Brain proteome in C9orf72-associated FTLD-TDP versus healthy controls (rows 1–222 of 445)

Post-mortem brain tissue from people with frontotemporal lobar degeneration carrying a C9orf72 repeat expansion was compared with tissue from healthy donors. The C9orf72 hexanucleotide expansion is the most common genetic cause of frontotemporal dementia and ALS. In FTLD-TDP, the protein TDP-43 is cleared from the nucleus and accumulates in cytoplasmic inclusions.

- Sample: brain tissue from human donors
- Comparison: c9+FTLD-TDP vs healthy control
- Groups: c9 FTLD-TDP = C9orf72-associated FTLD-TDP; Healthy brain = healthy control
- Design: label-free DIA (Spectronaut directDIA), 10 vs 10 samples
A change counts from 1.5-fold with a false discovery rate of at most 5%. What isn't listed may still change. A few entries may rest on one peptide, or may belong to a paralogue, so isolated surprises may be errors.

Of 7045 proteins compared, 135 were higher and 310 lower in “c9 FTLD-TDP” than in “Healthy brain”.

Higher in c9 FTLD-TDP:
- NOP9 | 6.8-fold
- AKT2 | 6.1-fold
- RPS6KB1 | 4.2-fold
- ICAM1 | 4.1-fold
- CD44 | 3.5-fold
- CYP4F11 | 3.3-fold
- GMPR | 3.2-fold
- C4B | 3.1-fold
- APCS | 3-fold
- SACS | 2.8-fold
- CHI3L1 | 2.7-fold
- GFAP | 2.7-fold
- TNC | 2.6-fold
- CAPS | 2.6-fold
- C4A | 2.5-fold
- IFI35 | 2.4-fold
- HMGA1 | 2.4-fold
- SLC38A2 | 2.4-fold
- SLC22A4 | 2.3-fold
- YBX1 | 2.3-fold
- ANXA1 | 2.3-fold
- UGDH | 2.2-fold
- MELTF | 2.2-fold
- TMBIM1 | 2.2-fold
- RBMXL1 | 2.2-fold
- TPPP3 | 2.2-fold
- CAPG | 2.1-fold
- MAOB | 2.1-fold
- CD109 | 2.1-fold
- CHGA | 2.1-fold
- CD38 | 2-fold
- URB1 | 2-fold
- PBLD | 2-fold
- ISYNA1 | 2-fold
- VASN | 2-fold
- PBXIP1 | 2-fold
- ITGA7 | 2-fold
- TMEM63A | 2-fold
- FAH | 1.9-fold
- SLC1A4 | 1.9-fold
- GPT | 1.9-fold
- RAB8A | 1.9-fold
- ABCC4 | 1.9-fold
- SPARC | 1.9-fold
- EFEMP1 | 1.9-fold
- SYNM | 1.9-fold
- PLCD1 | 1.9-fold
- GATM | 1.9-fold
- ITGB2 | 1.9-fold
- ADCYAP1R1 | 1.9-fold
- NAGLU | 1.9-fold
- SELENBP1 | 1.9-fold
- PRDX6 | 1.9-fold
- VAT1 | 1.8-fold
- S100B | 1.8-fold
- TSPAN14 | 1.8-fold
- PTGR2 | 1.8-fold
- PLXDC2 | 1.8-fold
- SEPTIN10 | 1.8-fold
- SH3RF3 | 1.8-fold
- DPP3 | 1.8-fold
- LAMB2 | 1.8-fold
- SORD | 1.8-fold
- CLIC1 | 1.8-fold
- FPGT | 1.8-fold
- ITGB5 | 1.8-fold
- ASPH | 1.8-fold
- GYG1 | 1.8-fold
- FBP1 | 1.8-fold
- PIR | 1.8-fold
- PNP | 1.8-fold
- B2M | 1.7-fold
- PSMB9 | 1.7-fold
- TMEM231 | 1.7-fold
- NECAP2 | 1.7-fold
- PLXNB1 | 1.7-fold
- F3 | 1.7-fold
- SAFB | 1.7-fold
- POGLUT3 | 1.7-fold
- CDH13 | 1.7-fold
- ANXA5 | 1.7-fold
- PTPRC | 1.7-fold
- FABP5 | 1.7-fold
- NT5C | 1.7-fold
- ALAD | 1.7-fold
- LMNB1 | 1.7-fold
- NHERF2 | 1.7-fold
- ITGB4 | 1.7-fold
- CPM | 1.7-fold
- NAAA | 1.7-fold
- PSAT1 | 1.7-fold
- CRYL1 | 1.7-fold
- TMT1A | 1.7-fold
- BTD | 1.6-fold
- EZR | 1.6-fold
- MPST | 1.6-fold
- PRKG1 | 1.6-fold
- GUSB | 1.6-fold
- MEMO1 | 1.6-fold
- LRIG1 | 1.6-fold
- GSTP1 | 1.6-fold
- LAMP2 | 1.6-fold
- ALDH9A1 | 1.6-fold
- LOXL3 | 1.6-fold
- ANP32A | 1.6-fold
- PGM3 | 1.6-fold
- ITGB1 | 1.6-fold
- MOB1B/MOB1A | 1.6-fold
- AMPD3 | 1.6-fold
- IDH1 | 1.6-fold
- COTL1 | 1.6-fold

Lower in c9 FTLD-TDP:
- UNG | 24-fold
- FMNL1 | 13-fold
- EIF5A2 | 8.4-fold
- GLS | 7.7-fold
- ORC5 | 7-fold
- WDR13 | 5.9-fold
- CDK4 | 5.8-fold
- DNM1 | 4.7-fold
- CPEB3 | 4.6-fold
- TBCD | 4.5-fold
- WWC3 | 4.4-fold
- MAPKAPK2 | 4.1-fold
- PUS1 | 3.9-fold
- RDH11 | 3.8-fold
- TUFT1 | 3.8-fold
- GATB | 3.7-fold
- PC | 3.7-fold
- OGDHL | 3.6-fold
- SRGAP3 | 3.6-fold
- LPCAT4 | 3.6-fold
- DDX3X | 3.5-fold
- UBASH3B | 3.4-fold
- PPP2R5B | 3.4-fold
- CSDE1 | 3.4-fold
- LONP1 | 3.4-fold
- EPM2AIP1 | 3.3-fold
- PHYHIP | 3.3-fold
- BRAF | 3.3-fold
- ACSBG1 | 3.3-fold
- CKB | 3.2-fold
- NRBP1 | 3.2-fold
- DNM3 | 3.2-fold
- PICK1 | 3.2-fold
- PTK2B | 3.2-fold
- MTMR14 | 3.1-fold
- SUCLA2 | 3.1-fold
- GBE1 | 3.1-fold
- INPP4A | 3-fold
- UBLCP1 | 3-fold
- IARS2 | 3-fold
- GNL1 | 3-fold
- MAP2K6 | 3-fold
- AIP | 2.9-fold
- AARSD1 | 2.9-fold
- TUSC2 | 2.9-fold
- TUFM | 2.9-fold
- GTPBP1 | 2.9-fold
- SYT12 | 2.8-fold
- OSBPL6 | 2.8-fold
- XPO1 | 2.8-fold
- EXOC7 | 2.8-fold
- CIAPIN1 | 2.8-fold
- BTN3A3 | 2.8-fold
- SBF1 | 2.8-fold
- AGFG1 | 2.8-fold
- UCHL5 | 2.7-fold
- NCK2 | 2.7-fold
- SMAP2 | 2.7-fold
- RPS6KA1 | 2.7-fold
- USP35 | 2.7-fold
- STK38L | 2.7-fold
- AVL9 | 2.7-fold
- AK4 | 2.7-fold
- SIRT5 | 2.7-fold
- ANKRD13D | 2.7-fold
- AGFG2 | 2.6-fold
- CCDC92 | 2.6-fold
- PTPRE | 2.6-fold
- PNPT1 | 2.6-fold
- MTHFD1 | 2.6-fold
- SLC12A5 | 2.6-fold
- EXOC3 | 2.6-fold
- PTGR3 | 2.6-fold
- UBE4A | 2.6-fold
- PPFIA3 | 2.6-fold
- PDXK | 2.6-fold
- ANKFY1 | 2.5-fold
- SACM1L | 2.5-fold
- OTUD6B | 2.5-fold
- MLF2 | 2.5-fold
- ADCY9 | 2.5-fold
- CORO6 | 2.5-fold
- PALS2 | 2.5-fold
- HNRNPA2B1 | 2.5-fold
- PPOX | 2.5-fold
- GUK1 | 2.5-fold
- ARFGEF3 | 2.5-fold
- ACACA | 2.5-fold
- RAB20 | 2.5-fold
- PHACTR1 | 2.4-fold
- PIN1 | 2.4-fold
- CORO2A | 2.4-fold
- PIP4K2C | 2.4-fold
- PPP2R5D | 2.4-fold
- KIF1A | 2.4-fold
- HECTD1 | 2.4-fold
- POR | 2.4-fold
- ARFGAP1 | 2.4-fold
- FSD1L | 2.4-fold
- AP3B2 | 2.4-fold
- CHN1 | 2.4-fold
- CDK5RAP3 | 2.4-fold
- ARHGAP26 | 2.4-fold
- TRAP1 | 2.3-fold
- PTGES3 | 2.3-fold
- HNRNPH2 | 2.3-fold
- SEC24B | 2.3-fold
- PFKP | 2.3-fold
- KIF2A | 2.3-fold
- SUCLG1 | 2.3-fold
- ARFGEF1 | 2.3-fold

Among the raised proteins are markers of reactive astrocytes and inflammation: GFAP, CHI3L1, tenascin, CD44, MAOB, complement C4A/C4B and ICAM1. Lowered proteins include neuronal ones such as dynamin-1 and CADPS. Because this is whole tissue, part of the difference may reflect neuron loss and gliosis changing the cell mix, not regulation within cells.